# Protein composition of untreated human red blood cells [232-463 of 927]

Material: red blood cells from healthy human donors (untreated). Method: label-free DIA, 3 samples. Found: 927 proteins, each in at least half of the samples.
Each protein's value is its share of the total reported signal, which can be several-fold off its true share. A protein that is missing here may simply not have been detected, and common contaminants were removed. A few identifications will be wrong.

CYB5A (Cytochrome b5) — 370 ppm
TCP1 (T-complex protein 1 subunit alpha) — 370 ppm
GSTP1 (Glutathione S-transferase P) — 370 ppm
BROX (BRO1 domain-containing protein BROX) — 370 ppm
WDR1 (WD repeat-containing protein 1) — 360 ppm
UCHL3 (Ubiquitin carboxyl-terminal hydrolase isozyme L3) — 360 ppm
UBE2O ((E3-independent) E2 ubiquitin-conjugating enzyme) — 360 ppm
SLC14A1 (Urea transporter 1) — 350 ppm
PIP4K2A (Phosphatidylinositol 5-phosphate 4-kinase type-2 alpha) — 350 ppm
SERPINA3 (Alpha-1-antichymotrypsin) — 350 ppm
PSMB4 (Proteasome subunit beta type-4) — 350 ppm
BOLA2 (BolA-like protein 2) — 350 ppm
PRMT5 (Protein arginine N-methyltransferase 5) — 350 ppm
ATG3 (Ubiquitin-like-conjugating enzyme ATG3) — 340 ppm
DCXR (L-xylulose reductase) — 340 ppm
PSMD3 (26S proteasome non-ATPase regulatory subunit 3) — 340 ppm
PSMA4 (Proteasome subunit alpha type-4) — 330 ppm
PSMC6 (26S proteasome regulatory subunit 10B) — 330 ppm
UGP2 (UTP--glucose-1-phosphate uridylyltransferase) — 330 ppm
CYB5R3 (NADH-cytochrome b5 reductase 3) — 320 ppm
PSMC2 (26S proteasome regulatory subunit 7) — 320 ppm
DCUN1D1 (DCN1-like protein 1) — 320 ppm
XPO7 (Exportin-7) — 320 ppm
G6PD (Glucose-6-phosphate 1-dehydrogenase) — 320 ppm
PSMC4 (26S proteasome regulatory subunit 6B) — 320 ppm
TXNL1 (Thioredoxin-like protein 1) — 320 ppm
SKP1 (S-phase kinase-associated protein 1) — 310 ppm
PSMA1 (Proteasome subunit alpha type-1) — 310 ppm
FN3KRP (Ketosamine-3-kinase) — 310 ppm
S100A8 (Protein S100-A8) — 310 ppm
PSMC5 (26S proteasome regulatory subunit 8) — 310 ppm
ARHGDIB (Rho GDP-dissociation inhibitor 2) — 310 ppm
AP2B1 (AP-2 complex subunit beta) — 310 ppm
GPS1 (COP9 signalosome complex subunit 1) — 300 ppm
DPP3 (Dipeptidyl peptidase 3) — 300 ppm
TAGLN2 (Transgelin-2) — 300 ppm
FERMT3 (Fermitin family homolog 3) — 300 ppm
PAFAH1B2 (Platelet-activating factor acetylhydrolase IB subunit alpha2) — 300 ppm
OXSR1 (Serine/threonine-protein kinase OSR1) — 300 ppm
CPPED1 (Serine/threonine-protein phosphatase CPPED1) — 290 ppm
RANBP1 (Ran-specific GTPase-activating protein) — 290 ppm
ORM1 (Alpha-1-acid glycoprotein 1) — 290 ppm
MTPN (Myotrophin) — 290 ppm
RUVBL1 (RuvB-like 1) — 290 ppm
A1BG (Alpha-1B-glycoprotein) — 290 ppm
NSF (Vesicle-fusing ATPase) — 290 ppm
MTAP (S-methyl-5'-thioadenosine phosphorylase) — 290 ppm
PPP1R7 (Protein phosphatase 1 regulatory subunit 7) — 290 ppm
PSMD11 (26S proteasome non-ATPase regulatory subunit 11) — 290 ppm
TTR (Transthyretin) — 290 ppm
HSP90AB1 (Heat shock protein HSP 90-beta) — 290 ppm
RUVBL2 (RuvB-like 2) — 280 ppm
PSMD9 (26S proteasome non-ATPase regulatory subunit 9) — 280 ppm
PPBP (Platelet basic protein) — 280 ppm
PPP2R5D (Serine/threonine-protein phosphatase 2A 56 kDa regulatory subunit delta isoform) — 280 ppm
AKR7A2 (Aflatoxin B1 aldehyde reductase member 2) — 280 ppm
FN3K (Fructosamine-3-kinase) — 280 ppm
IGKV3-20 (Immunoglobulin kappa variable 3-20) — 270 ppm
YWHAQ (14-3-3 protein theta) — 270 ppm
KNG1 (Kininogen-1) — 270 ppm
APOA2 (Apolipoprotein A-II) — 270 ppm
SERPINC1 (Antithrombin-III) — 270 ppm
WBP2 (WW domain-binding protein 2) — 270 ppm
DNAJB2 (DnaJ homolog subfamily B member 2) — 270 ppm
PSMC1 (26S proteasome regulatory subunit 4) — 270 ppm
CP (Ceruloplasmin) — 270 ppm
IPO7 (Importin-7) — 260 ppm
AHSG (Alpha-2-HS-glycoprotein) — 260 ppm
AGO2 (Protein argonaute-2) — 260 ppm
C4A (Complement C4-A) — 260 ppm
CAPZB (F-actin-capping protein subunit beta) — 260 ppm
PFAS (Phosphoribosylformylglycinamidine synthase) — 260 ppm
PPME1 (Protein phosphatase methylesterase 1) — 260 ppm
DDB1 (DNA damage-binding protein 1) — 260 ppm
RBX1 (E3 ubiquitin-protein ligase RBX1) — 260 ppm
UROD (Uroporphyrinogen decarboxylase) — 260 ppm
ADK (Adenosine kinase) — 260 ppm
PSMB5 (Proteasome subunit beta type-5) — 260 ppm
PAFAH1B1 (Platelet-activating factor acetylhydrolase IB subunit beta) — 250 ppm
S100A9 (Protein S100-A9) — 250 ppm
GET3 (ATPase GET3) — 250 ppm
APOB (Apolipoprotein B-100) — 250 ppm
PFN1 (Profilin-1) — 250 ppm
RAB10 (Ras-related protein Rab-10) — 250 ppm
VTA1 (Vacuolar protein sorting-associated protein VTA1 homolog) — 250 ppm
ARG1 (Arginase-1) — 250 ppm
FH (Fumarate hydratase, mitochondrial) — 250 ppm
ALDH9A1 (4-trimethylaminobutyraldehyde dehydrogenase) — 250 ppm
SERPINB1 (Leukocyte elastase inhibitor) — 240 ppm
PSMD1 (26S proteasome non-ATPase regulatory subunit 1) — 240 ppm
RFESD (Rieske domain-containing protein) — 240 ppm
SLC2A3/SLC2A14 (Solute carrier family 2, facilitated glucose transporter member 3) — 240 ppm
RSU1 (Ras suppressor protein 1) — 240 ppm
COASY (Bifunctional coenzyme A synthase) — 240 ppm
VTN (Vitronectin) — 230 ppm
CNRIP1 (CB1 cannabinoid receptor-interacting protein 1) — 230 ppm
ACTA1 (Actin, alpha skeletal muscle) — 230 ppm
CRLF3 (Cytokine receptor-like factor 3) — 230 ppm
MYH9 (Myosin-9) — 230 ppm
IPO9 (Importin-9) — 230 ppm
TKFC (Triokinase/FMN cyclase) — 230 ppm
ALDH16A1 (Aldehyde dehydrogenase family 16 member A1) — 230 ppm
BSG (Basigin) — 230 ppm
CMPK1 (UMP-CMP kinase) — 230 ppm
RAB11A/RAB11B (Ras-related protein Rab-11A) — 230 ppm
FABP5 (Fatty acid-binding protein 5) — 220 ppm
APOH (Beta-2-glycoprotein 1) — 220 ppm
FKBP1A (Peptidyl-prolyl cis-trans isomerase FKBP1A) — 220 ppm
XPO1 (Exportin-1) — 220 ppm
TPM1 (Tropomyosin alpha-1 chain) — 220 ppm
COPS3 (COP9 signalosome complex subunit 3) — 220 ppm
UBE2M (NEDD8-conjugating enzyme Ubc12) — 220 ppm
GYPA (Glycophorin-A) — 220 ppm
COPS5 (COP9 signalosome complex subunit 5) — 220 ppm
PDCD6IP (Programmed cell death 6-interacting protein) — 220 ppm
REXO2 (Oligoribonuclease, mitochondrial) — 220 ppm
LANCL1 (Glutathione S-transferase LANCL1) — 220 ppm
MTHFD1 (C-1-tetrahydrofolate synthase, cytoplasmic) — 220 ppm
PTRHD1 (Putative peptidyl-tRNA hydrolase PTRHD1) — 220 ppm
NUDCD2 (NudC domain-containing protein 2) — 210 ppm
PCBP1 (Poly(rC)-binding protein 1) — 210 ppm
CAP1 (Adenylyl cyclase-associated protein 1) — 210 ppm
LZIC (Protein LZIC) — 210 ppm
KEL (Kell blood group glycoprotein) — 210 ppm
GUK1 (Guanylate kinase) — 210 ppm
PSMD8 (26S proteasome non-ATPase regulatory subunit 8) — 210 ppm
CSNK1A1 (Casein kinase I isoform alpha) — 210 ppm
ARHGAP1 (Rho GTPase-activating protein 1) — 210 ppm
UBE2K (Ubiquitin-conjugating enzyme E2 K) — 210 ppm
IDE (Insulin-degrading enzyme) — 210 ppm
TSN (Translin) — 210 ppm
TXNRD1 (Thioredoxin reductase 1, cytoplasmic) — 210 ppm
HINT1 (Adenosine 5'-monophosphoramidase HINT1) — 200 ppm
ITIH2 (Inter-alpha-trypsin inhibitor heavy chain H2) — 200 ppm
HBM (Hemoglobin subunit mu) — 200 ppm
ACTR1A (Alpha-centractin) — 200 ppm
PITPNA (Phosphatidylinositol transfer protein alpha isoform) — 200 ppm
GGCT (Gamma-glutamylcyclotransferase) — 200 ppm
CAPZA1 (F-actin-capping protein subunit alpha-1) — 200 ppm
PGP (Glycerol-3-phosphate phosphatase) — 200 ppm
JCHAIN (Immunoglobulin J chain) — 200 ppm
COPS2 (COP9 signalosome complex subunit 2) — 190 ppm
SMIM1 (Small integral membrane protein 1) — 190 ppm
PITPNB (Phosphatidylinositol transfer protein beta isoform) — 190 ppm
COPS6 (COP9 signalosome complex subunit 6) — 190 ppm
SLC29A1 (Equilibrative nucleoside transporter 1) — 190 ppm
PRPSAP1 (Phosphoribosyl pyrophosphate synthase-associated protein 1) — 190 ppm
RAD23B (UV excision repair protein RAD23 homolog B) — 180 ppm
QDPR (Dihydropteridine reductase) — 180 ppm
ATP6V1A (V-type proton ATPase catalytic subunit A) — 180 ppm
RHOA (Transforming protein RhoA) — 180 ppm
GSN (Gelsolin) — 180 ppm
IPO5 (Importin-5) — 180 ppm
PSMD10 (26S proteasome non-ATPase regulatory subunit 10) — 180 ppm
DNPEP (Aspartyl aminopeptidase) — 180 ppm
FSCN1 (Fascin) — 170 ppm
NQO2 (Ribosyldihydronicotinamide dehydrogenase [quinone]) — 170 ppm
ACOT7 (Cytosolic acyl coenzyme A thioester hydrolase) — 170 ppm
GMFG (Glia maturation factor gamma) — 170 ppm
NAP1L4 (Nucleosome assembly protein 1-like 4) — 170 ppm
IGHA2 (Immunoglobulin heavy constant alpha 2) — 170 ppm
RIC8A (Chaperone Ric-8A) — 170 ppm
CSE1L (Exportin-2) — 170 ppm
TTLL12 (Tubulin--tyrosine ligase-like protein 12) — 170 ppm
NAP1L1 (Nucleosome assembly protein 1-like 1) — 170 ppm
PPIL3 (Peptidyl-prolyl cis-trans isomerase-like 3) — 170 ppm
APOC3 (Apolipoprotein C-III) — 170 ppm
SORD (Sorbitol dehydrogenase) — 160 ppm
TXNDC17 (Thioredoxin domain-containing protein 17) — 160 ppm
AQP1 (Aquaporin-1) — 160 ppm
COPS8 (COP9 signalosome complex subunit 8) — 160 ppm
NPEPPS (Puromycin-sensitive aminopeptidase) — 160 ppm
DERA (Deoxyribose-phosphate aldolase) — 160 ppm
AMPD3 (AMP deaminase 3) — 160 ppm
CLTA (Clathrin light chain A) — 160 ppm
EZR (Ezrin) — 160 ppm
IGKV2D-24/IGKV2-24 (Probable non-functional immunoglobulin kappa variable 2D-24) — 160 ppm
EIF6 (Eukaryotic translation initiation factor 6) — 150 ppm
PTGES3 (Prostaglandin E synthase 3) — 150 ppm
MSN (Moesin) — 150 ppm
GLIPR2 (Golgi-associated plant pathogenesis-related protein 1) — 150 ppm
H2BC12/H2BC11/H2BC17/… (Histone H2B type 1-K) — 150 ppm
ABHD14B (Putative protein-lysine deacylase ABHD14B) — 150 ppm
FAM114A2 (Protein FAM114A2) — 150 ppm
ATP6V1B2 (V-type proton ATPase subunit B, brain isoform) — 150 ppm
SERPING1 (Plasma protease C1 inhibitor) — 150 ppm
CMBL (Carboxymethylenebutenolidase homolog) — 150 ppm
FN1 (Fibronectin) — 150 ppm
WARS1 (Tryptophan--tRNA ligase, cytoplasmic) — 150 ppm
CUL3 (Cullin-3) — 150 ppm
GRHPR (Glyoxylate reductase/hydroxypyruvate reductase) — 150 ppm
AP2A1 (AP-2 complex subunit alpha-1) — 150 ppm
PRKACA (cAMP-dependent protein kinase catalytic subunit alpha) — 150 ppm
CPNE1 (Copine-1) — 150 ppm
SGTA (Small glutamine-rich tetratricopeptide repeat-containing protein alpha) — 150 ppm
USP9X (Ubiquitin carboxyl-terminal hydrolase 9X) — 150 ppm
IGHM (Immunoglobulin heavy constant mu) — 150 ppm
EIF5 (Eukaryotic translation initiation factor 5) — 150 ppm
NANS (N-acetylneuraminate-9-phosphate synthase) — 140 ppm
ENDOD1 (Endonuclease domain-containing 1 protein) — 140 ppm
YWHAH (14-3-3 protein eta) — 140 ppm
GPX4 (Phospholipid hydroperoxide glutathione peroxidase GPX4) — 140 ppm
ERMAP (Erythroid membrane-associated protein) — 140 ppm
ATP6V1H (V-type proton ATPase subunit H) — 140 ppm
DCTN2 (Dynactin subunit 2) — 140 ppm
PPM1A (Protein phosphatase 1A) — 140 ppm
PLG (Plasminogen) — 140 ppm
PSMD6 (26S proteasome non-ATPase regulatory subunit 6) — 140 ppm
PPA1 (Inorganic pyrophosphatase) — 140 ppm
ADISSP (Adipose-secreted signaling protein) — 140 ppm
CDK2 (Cyclin-dependent kinase 2) — 140 ppm
RTCA (RNA 3'-terminal phosphate cyclase) — 140 ppm
CUL1 (Cullin-1) — 140 ppm
AKR1A1 (Aldo-keto reductase family 1 member A1) — 140 ppm
DAAM1 (Disheveled-associated activator of morphogenesis 1) — 140 ppm
SEC14L4 (SEC14-like protein 4) — 140 ppm
GNAI2 (Guanine nucleotide-binding protein G(i) subunit alpha-2) — 140 ppm
TLN1 (Talin-1) — 140 ppm
CAPZA2 (F-actin-capping protein subunit alpha-2) — 140 ppm
Mgu (Uroporphyrinogen-III synthase) — 140 ppm
PFKM (ATP-dependent 6-phosphofructokinase, muscle type) — 130 ppm
PRKAR1A (cAMP-dependent protein kinase type I-alpha regulatory subunit) — 130 ppm
COPS7B (COP9 signalosome complex subunit 7b) — 130 ppm
RAB8A (Ras-related protein Rab-8A) — 130 ppm
DTYMK (Thymidylate kinase) — 130 ppm
APOA4 (Apolipoprotein A-IV) — 130 ppm
MRI1 (Methylthioribose-1-phosphate isomerase) — 130 ppm
EIF4E (Eukaryotic translation initiation factor 4E) — 130 ppm
GABARAPL2 (Gamma-aminobutyric acid receptor-associated protein-like 2) — 130 ppm
AGT (Angiotensinogen) — 130 ppm
PLIN3 (Perilipin-3) — 130 ppm
PSMD14 (26S proteasome non-ATPase regulatory subunit 14) — 130 ppm